# MPC1 (Mitochondrial pyruvate carrier 1) in Saccharomyces cerevisiae [P53157]

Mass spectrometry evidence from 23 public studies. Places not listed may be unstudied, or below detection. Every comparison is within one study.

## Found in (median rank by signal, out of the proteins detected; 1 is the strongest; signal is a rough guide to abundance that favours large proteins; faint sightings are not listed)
* cultured cells  rank 2100 of 3900 (16 studies, middle half 1800 to 2600)

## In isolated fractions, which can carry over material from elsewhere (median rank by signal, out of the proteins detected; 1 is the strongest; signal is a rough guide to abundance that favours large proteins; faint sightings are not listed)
* cultured cells, mitochondria  rank 610 of 3300 (2 studies, 400 to 820)

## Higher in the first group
* tunicamycin (4 h) vs untreated — wild-type Saccharomyces cerevisiae cells grown in SCD medium — 2.2x (n=4)
* rpn4 deletion vs wild type, both untreated — wild-type Saccharomyces cerevisiae cells grown in SCD medium — 1.6x (n=4)
* ethanol vs glucose as carbon source, wild type — Saccharomyces cerevisiae cells — 3.2x (n=4)
* oleate vs glucose as carbon source — whole cells of Saccharomyces cerevisiae strain BY4741 — 4.2x (n=4)

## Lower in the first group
* desiccated and rehydrated soluble fraction vs total lysate — clarified lysate of Saccharomyces cerevisiae BY4742 cells from log-phase culture — quantified only in total lysate (n=3)

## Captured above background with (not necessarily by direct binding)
* Mic60-PA pull-down vs untagged wild-type control — Protein A affinity purifications from Saccharomyces cerevisiae mitochondria — quantified only in Mic60-PA (n=4)
* Psd1-His vs untagged wild type — Psd1-His containing complexes from mitochondria of Saccharomyces cerevisiae — 7.3x (n=4)